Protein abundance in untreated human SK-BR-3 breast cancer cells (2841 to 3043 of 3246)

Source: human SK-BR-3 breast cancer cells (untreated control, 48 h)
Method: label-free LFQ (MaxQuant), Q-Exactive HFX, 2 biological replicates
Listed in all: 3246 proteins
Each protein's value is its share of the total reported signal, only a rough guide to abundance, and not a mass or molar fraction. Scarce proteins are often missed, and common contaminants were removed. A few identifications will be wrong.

CD46 (Membrane cofactor protein) [P15529]: 31 ppm; THOC2 (THO complex subunit 2) [Q8NI27]: 31 ppm; TRIM16 (Tripartite motif-containing protein 16) [O95361]: 31 ppm; PELO (Protein pelota homolog) [Q9BRX2]: 31 ppm; L1CAM (Neural cell adhesion molecule L1) [P32004]: 31 ppm; POLR3A (DNA-directed RNA polymerase III subunit RPC1) [O14802]: 31 ppm; PPP1R12A (Protein phosphatase 1 regulatory subunit 12A) [O14974]: 31 ppm; USP16 (Ubiquitin carboxyl-terminal hydrolase 16) [Q9Y5T5]: 31 ppm; GNL2 (Nucleolar GTP-binding protein 2) [Q13823]: 31 ppm; THOC1 (THO complex subunit 1) [Q96FV9]: 31 ppm; MIA2 (Melanoma inhibitory activity protein 2) [Q96PC5]: 31 ppm; HMOX1 (Heme oxygenase 1) [P09601]: 31 ppm; COG2 (Conserved oligomeric Golgi complex subunit 2) [Q14746]: 31 ppm; PRAF2 (PRA1 family protein 2) [O60831]: 31 ppm; TTC4 (Tetratricopeptide repeat protein 4) [O95801]: 31 ppm; PTGR1 (Prostaglandin reductase 1) [Q14914]: 31 ppm; TIA1 (TIA1 cytotoxic granule associated RNA binding protein) [C9JTN7]: 31 ppm; SLC25A15 (Mitochondrial ornithine transporter 1) [Q9Y619]: 31 ppm; TSR2 (Pre-rRNA-processing protein TSR2 homolog) [Q969E8]: 31 ppm; PI4KA (Phosphatidylinositol 4-kinase alpha) [P42356]: 31 ppm; SULT1A1/SULT1A2 (Sulfotransferase 1A1) [P50225]: 31 ppm; NDUFA11 (NADH dehydrogenase [ubiquinone] 1 alpha subcomplex subunit 11) [Q86Y39]: 31 ppm, detected in 1 of 2; NOC3L (Nucleolar complex protein 3 homolog) [Q8WTT2]: 31 ppm; AKT1 (RAC-alpha serine/threonine-protein kinase) [P31749]: 31 ppm; ISG20 (Interferon-stimulated gene 20 kDa protein) [Q96AZ6]: 31 ppm.
UBE2E1/UBE2E2 (Ubiquitin-conjugating enzyme E2 E1) [P51965]: 31 ppm; GGPS1 (Geranylgeranyl pyrophosphate synthase) [O95749]: 31 ppm; BAX (Apoptosis regulator BAX) [Q07812]: 31 ppm; MAPK14 (Mitogen-activated protein kinase 14) [Q16539]: 30 ppm; KIF16B (Kinesin-like protein KIF16B) [Q96L93]: 30 ppm; WASHC4 (WASH complex subunit 4) [Q2M389]: 30 ppm; NR2C2AP (Nuclear receptor 2C2-associated protein) [Q86WQ0]: 30 ppm; MAP6 (Microtubule-associated protein 6) [Q96JE9]: 30 ppm, detected in 1 of 2; METTL26 (Methyltransferase-like 26) [Q96S19]: 30 ppm; SRGAP1/SRGAP2B/SRGAP2 (SLIT-ROBO Rho GTPase-activating protein 1) [Q7Z6B7]: 30 ppm; SNX8 (Sorting nexin-8) [Q9Y5X2]: 30 ppm; AKT1S1 (Proline-rich AKT1 substrate 1) [Q96B36]: 30 ppm, detected in 1 of 2; CHLSN (Protein cholesin) [Q9BRJ6]: 30 ppm, detected in 1 of 2; MAP2K3 (Dual specificity mitogen-activated protein kinase kinase 3) [P46734]: 30 ppm; TRAF4 (TNF receptor-associated factor 4) [Q9BUZ4]: 30 ppm; PCID2 (PCI domain-containing protein 2) [Q5JVF3]: 30 ppm; PPIP5K2/PPIP5K1 (Inositol hexakisphosphate and diphosphoinositol-pentakisphosphate kinase 2) [O43314]: 30 ppm; LGALS8 (Galectin-8) [O00214]: 30 ppm; MOB1B/MOB1A (MOB kinase activator 1B) [Q7L9L4]: 30 ppm; PPOX (Protoporphyrinogen oxidase) [P50336]: 30 ppm; SLC27A3 (Long-chain fatty acid transport protein 3) [Q5K4L6]: 30 ppm; C19orf25 (UPF0449 protein C19orf25) [Q9UFG5]: 30 ppm; EPN1 (Epsin-1) [Q9Y6I3]: 30 ppm; NSUN4 (5-cytosine rRNA methyltransferase NSUN4) [Q96CB9]: 30 ppm; TIGAR (Fructose-2,6-bisphosphatase TIGAR) [Q9NQ88]: 29 ppm.
CREB1/ATF1 (Cyclic AMP-responsive element-binding protein 1) [P16220]: 29 ppm; LEMD3 (Inner nuclear membrane protein Man1) [Q9Y2U8]: 29 ppm; TFB1M (Dimethyladenosine transferase 1, mitochondrial) [Q8WVM0]: 29 ppm; TFAP2A/TFAP2E/TFAP2B (Transcription factor AP-2-alpha) [P05549]: 29 ppm; XPNPEP3 (Xaa-Pro aminopeptidase 3) [Q9NQH7]: 29 ppm; TXLNG (Gamma-taxilin) [Q9NUQ3]: 29 ppm; ERI1 (3'-5' exoribonuclease 1) [Q8IV48]: 29 ppm; TMEM209 (Transmembrane protein 209) [Q96SK2]: 29 ppm; MCMBP (Mini-chromosome maintenance complex-binding protein) [Q9BTE3]: 29 ppm; RPTOR (Regulatory-associated protein of mTOR) [Q8N122]: 29 ppm; ARMC10 (Armadillo repeat-containing protein 10) [Q8N2F6]: 29 ppm; CHMP1A (Charged multivesicular body protein 1a) [Q9HD42]: 29 ppm; PIR (Pirin) [O00625]: 29 ppm; NACC1 (Nucleus accumbens-associated protein 1) [Q96RE7]: 29 ppm; NUDCD2 (NudC domain-containing protein 2) [Q8WVJ2]: 29 ppm; SH3BP4 (SH3 domain-binding protein 4) [Q9P0V3]: 29 ppm; MIPEP (Mitochondrial intermediate peptidase) [Q99797]: 29 ppm; DPF2 (Zinc finger protein ubi-d4) [Q92785]: 29 ppm; TYMS (Thymidylate synthase) [P04818]: 29 ppm; CD2BP2 (CD2 antigen cytoplasmic tail-binding protein 2) [O95400]: 29 ppm; TRRAP (Transformation/transcription domain-associated protein) [Q9Y4A5]: 29 ppm; NKRF (NF-kappa-B-repressing factor) [O15226]: 29 ppm; IMP4 (U3 small nucleolar ribonucleoprotein protein IMP4) [Q96G21]: 29 ppm; NUCB1 (Nucleobindin-1) [Q02818]: 29 ppm; VPS25 (Vacuolar protein-sorting-associated protein 25) [Q9BRG1]: 29 ppm.
TSPYL1 (Testis-specific Y-encoded-like protein 1) [Q9H0U9]: 29 ppm; HARS2 (Histidine--tRNA ligase, mitochondrial) [P49590]: 28 ppm; PSMG2 (Proteasome assembly chaperone 2) [Q969U7]: 28 ppm; PHLDA2 (Pleckstrin homology-like domain family A member 2) [Q53GA4]: 28 ppm; TBC1D24 (TBC1 domain family member 24) [Q9ULP9]: 28 ppm, detected in 1 of 2; RNF20 (E3 ubiquitin-protein ligase BRE1A) [Q5VTR2]: 28 ppm; LACTB (Serine beta-lactamase-like protein LACTB, mitochondrial) [P83111]: 28 ppm; ZC3H4 (Zinc finger CCCH domain-containing protein 4) [Q9UPT8]: 28 ppm; POLE4 (DNA polymerase epsilon subunit 4) [Q9NR33]: 28 ppm; NIF3L1 (NIF3-like protein 1) [Q9GZT8]: 28 ppm; EIPR1 (EARP and GARP complex-interacting protein 1) [Q53HC9]: 28 ppm; LPCAT2 (Lysophosphatidylcholine acyltransferase 2) [Q7L5N7]: 28 ppm; PRPSAP1 (Phosphoribosyl pyrophosphate synthase-associated protein 1) [Q14558]: 28 ppm; TBC1D15 (TBC1 domain family member 15) [Q8TC07]: 28 ppm; UBE3A (Ubiquitin-protein ligase E3A) [Q05086]: 28 ppm; TRMT1 (tRNA (guanine(26)-N(2))-dimethyltransferase) [Q9NXH9]: 28 ppm; ASPSCR1 (Tether containing UBX domain for GLUT4) [Q9BZE9]: 28 ppm; GEMIN2 (Gem-associated protein 2) [A0A3B3IU42]: 28 ppm; ELMO1 (Engulfment and cell motility protein 1) [Q92556]: 28 ppm; VARS2 (Valine--tRNA ligase, mitochondrial) [B7ZL25]: 28 ppm; TMEM167A (Protein kish-A) [Q8TBQ9]: 28 ppm; FDX1 (Adrenodoxin, mitochondrial) [P10109]: 28 ppm; ZFP91 (E3 ubiquitin-protein ligase ZFP91) [Q96JP5]: 28 ppm; XYLB (Xylulose kinase) [O75191]: 28 ppm; SLC33A1 (Acetyl-coenzyme A transporter 1) [O00400]: 28 ppm.
PPP4R1 (Serine/threonine-protein phosphatase 4 regulatory subunit 1) [Q8TF05]: 27 ppm; THOC5 (THO complex subunit 5) [Q13769]: 27 ppm; RNF40 (E3 ubiquitin-protein ligase BRE1B) [O75150]: 27 ppm, detected in 1 of 2; UBE2S (Ubiquitin-conjugating enzyme E2 S) [Q16763]: 27 ppm; NFYC (Nuclear transcription factor Y subunit gamma) [Q13952]: 27 ppm; LRATD2 (Protein LRATD2) [Q96KN1]: 27 ppm; UTP25 (U3 small nucleolar RNA-associated protein 25 homolog) [Q68CQ4]: 27 ppm; OXSM (3-oxoacyl-[acyl-carrier-protein] synthase, mitochondrial) [Q9NWU1]: 27 ppm; COG5 (Conserved oligomeric Golgi complex subunit 5) [Q9UP83]: 27 ppm; DHX38 (Pre-mRNA-splicing factor ATP-dependent RNA helicase PRP16) [Q92620]: 27 ppm; TNPO3 (Transportin-3) [Q9Y5L0]: 27 ppm; WDR70 (WD repeat-containing protein 70) [Q9NW82]: 27 ppm; TRMT1L (tRNA (guanine(27)-N(2))-dimethyltransferase) [Q7Z2T5]: 27 ppm; SMARCAD1 (SWI/SNF-related matrix-associated actin-dependent regulator of chromatin subfamily A containing DEAD/H box 1) [Q9H4L7]: 27 ppm; RIOK2 (Serine/threonine-protein kinase RIO2) [Q9BVS4]: 27 ppm; SH2D4A (SH2 domain-containing protein 4A) [Q9H788]: 27 ppm; TSSC4 (U5 small nuclear ribonucleoprotein TSSC4) [Q9Y5U2]: 27 ppm; EDC3 (Enhancer of mRNA-decapping protein 3) [Q96F86]: 27 ppm; SMCHD1 (Structural maintenance of chromosomes flexible hinge domain-containing protein 1) [A6NHR9]: 27 ppm; DNAJC21 (DnaJ homolog subfamily C member 21) [Q5F1R6]: 27 ppm; EIF2D (Eukaryotic translation initiation factor 2D) [P41214]: 27 ppm; DHRS3 (Short-chain dehydrogenase/reductase 3) [O75911]: 27 ppm; LRRC57 (Leucine-rich repeat-containing protein 57) [Q8N9N7]: 26 ppm; KLRG2 (Killer cell lectin-like receptor subfamily G member 2) [A4D1S0]: 26 ppm; NELFA (Negative elongation factor A) [Q9H3P2]: 26 ppm.
MRPL20 (Large ribosomal subunit protein bL20m) [Q9BYC9]: 26 ppm; TRIP11 (Thyroid receptor-interacting protein 11) [Q15643]: 26 ppm; LAMB1 (Laminin subunit beta-1) [P07942]: 26 ppm; SKIC2 (Superkiller complex protein 2) [Q15477]: 26 ppm; RBM42 (RNA-binding protein 42) [Q9BTD8]: 26 ppm; TMED3 (Transmembrane emp24 domain-containing protein 3) [Q9Y3Q3]: 26 ppm; CDKN2AIP (CDKN2A-interacting protein) [Q9NXV6]: 26 ppm; SPAG5 (Sperm-associated antigen 5) [Q96R06]: 26 ppm; FCF1 (rRNA-processing protein FCF1 homolog) [Q9Y324]: 26 ppm; SCO1 (Protein SCO1 homolog, mitochondrial) [O75880]: 26 ppm; SETD3 (Actin-histidine N-methyltransferase) [Q86TU7]: 26 ppm, detected in 1 of 2; DIP2B (Disco-interacting protein 2 homolog B) [Q9P265]: 26 ppm; PKMYT1 (Membrane-associated tyrosine- and threonine-specific cdc2-inhibitory kinase) [Q99640]: 26 ppm; SMARCB1 (SWI/SNF-related matrix-associated actin-dependent regulator of chromatin subfamily B member 1) [Q12824]: 26 ppm, detected in 1 of 2; NLE1 (Notchless protein homolog 1) [Q9NVX2]: 26 ppm; NUDT15 (Nucleotide triphosphate diphosphatase NUDT15) [Q9NV35]: 26 ppm, detected in 1 of 2; ITCH/WWP1 (E3 ubiquitin-protein ligase Itchy homolog) [Q96J02]: 25 ppm; SHMT1 (Serine hydroxymethyltransferase, cytosolic) [P34896]: 25 ppm; METTL2B/METTL2A (tRNA N(3)-cytidine methyltransferase METTL2B) [Q6P1Q9]: 25 ppm; DNAJB6 (DnaJ homolog subfamily B member 6) [O75190]: 25 ppm; C9orf78 (Splicing factor C9orf78) [Q9NZ63]: 25 ppm, detected in 1 of 2; HPRT1 (Hypoxanthine-guanine phosphoribosyltransferase) [P00492]: 25 ppm, detected in 1 of 2; ZC3HC1 (Zinc finger C3HC-type protein 1) [Q86WB0]: 25 ppm; RDH14 (Retinol dehydrogenase 14) [Q9HBH5]: 25 ppm; HAGH (Hydroxyacylglutathione hydrolase, mitochondrial) [Q16775]: 25 ppm.
ZC3H18 (Zinc finger CCCH domain-containing protein 18) [Q86VM9]: 25 ppm; MMP24OS (Protein MMP24OS) [A0A0U1RRL7]: 25 ppm, detected in 1 of 2; CMBL (Carboxymethylenebutenolidase homolog) [Q96DG6]: 25 ppm; CHTF18 (Chromosome transmission fidelity protein 18 homolog) [Q8WVB6]: 25 ppm; RUFY1 (RUN and FYVE domain-containing protein 1) [Q96T51]: 25 ppm, detected in 1 of 2; CHMP5 (Charged multivesicular body protein 5) [Q9NZZ3]: 25 ppm; KIF4A (Chromosome-associated kinesin KIF4A) [O95239]: 25 ppm; MYD88 (Myeloid differentiation primary response protein MyD88) [Q99836]: 25 ppm; DPH2 (2-(3-amino-3-carboxypropyl)histidine synthase subunit 2) [Q9BQC3]: 24 ppm; H1-10 (Histone H1.10) [Q92522]: 24 ppm, detected in 1 of 2; USP15 (Ubiquitin carboxyl-terminal hydrolase 15) [Q9Y4E8]: 24 ppm; LRPAP1 (Alpha-2-macroglobulin receptor-associated protein) [P30533]: 24 ppm; PPP1R2/PPP1R2B (Protein phosphatase inhibitor 2) [P41236]: 24 ppm; MFN1 (Mitofusin-1) [Q8IWA4]: 24 ppm; PRRC2A (Protein PRRC2A) [P48634]: 24 ppm, detected in 1 of 2; RAB4A (Ras-related protein Rab-4A) [P20338]: 24 ppm; LLPH (Protein LLP homolog) [Q9BRT6]: 24 ppm, detected in 1 of 2; CCDC22 (Coiled-coil domain-containing protein 22) [O60826]: 24 ppm; EEFSEC (Selenocysteine-specific elongation factor) [P57772]: 24 ppm; PRIM2 (DNA primase large subunit) [P49643]: 24 ppm; PTP4A1 (Protein tyrosine phosphatase type IVA 1) [Q93096]: 24 ppm; PHIP (PH-interacting protein) [Q8WWQ0]: 24 ppm; TTC39A (Tetratricopeptide repeat protein 39A) [Q5SRH9]: 24 ppm; ASCC1 (Activating signal cointegrator 1 complex subunit 1) [Q8N9N2]: 24 ppm; DBR1 (Lariat debranching enzyme) [Q9UK59]: 24 ppm.
ESRRA (Steroid hormone receptor ERR1) [P11474]: 24 ppm; HMCES (Abasic site processing protein HMCES) [Q96FZ2]: 23 ppm; NTPCR (Cancer-related nucleoside-triphosphatase) [Q9BSD7]: 23 ppm; DDX49 (Probable ATP-dependent RNA helicase DDX49) [Q9Y6V7]: 23 ppm; UXS1 (UDP-glucuronic acid decarboxylase 1) [Q8NBZ7]: 23 ppm; TNFAIP2 (Tumor necrosis factor alpha-induced protein 2) [Q03169]: 23 ppm; HSD17B1 (17-beta-hydroxysteroid dehydrogenase type 1) [P14061]: 23 ppm; PNKD (Probable thioesterase PNKD) [Q8N490]: 23 ppm, detected in 1 of 2; COG4 (Conserved oligomeric Golgi complex subunit 4) [Q9H9E3]: 23 ppm; BAZ1A (Bromodomain adjacent to zinc finger domain protein 1A) [Q9NRL2]: 23 ppm; HACL1 (2-hydroxyacyl-CoA lyase 1) [Q9UJ83]: 23 ppm; MON2 (Protein MON2 homolog) [Q7Z3U7]: 23 ppm; DOCK7 (Dedicator of cytokinesis protein 7) [Q96N67]: 23 ppm; MAN2A1 (Alpha-mannosidase 2) [Q16706]: 23 ppm; EGLN1 (Egl nine homolog 1) [Q9GZT9]: 23 ppm; ATG4B (Cysteine protease ATG4B) [Q9Y4P1]: 23 ppm; HEBP1 (Heme-binding protein 1) [Q9NRV9]: 23 ppm, detected in 1 of 2; AARS2 (Alanine--tRNA ligase, mitochondrial) [Q5JTZ9]: 23 ppm; FKBP15 (FK506-binding protein 15) [Q5T1M5]: 23 ppm; STX3 (Syntaxin-3) [Q13277]: 23 ppm; LARP4 (La-related protein 4) [Q71RC2]: 22 ppm, detected in 1 of 2; PYURF (Protein preY, mitochondrial) [Q96I23]: 22 ppm; B4GALT5 (Beta-1,4-galactosyltransferase 5) [O43286]: 22 ppm; KIF2C (Kinesin-like protein KIF2C) [Q99661]: 22 ppm, detected in 1 of 2; DOCK5 (Dedicator of cytokinesis protein 5) [Q9H7D0]: 22 ppm.
KIFC3 (Kinesin-like protein KIFC3) [Q9BVG8]: 22 ppm; LDAH (Lipid droplet-associated hydrolase) [Q9H6V9]: 22 ppm; ARFGEF3 (Brefeldin A-inhibited guanine nucleotide-exchange protein 3) [Q5TH69]: 22 ppm.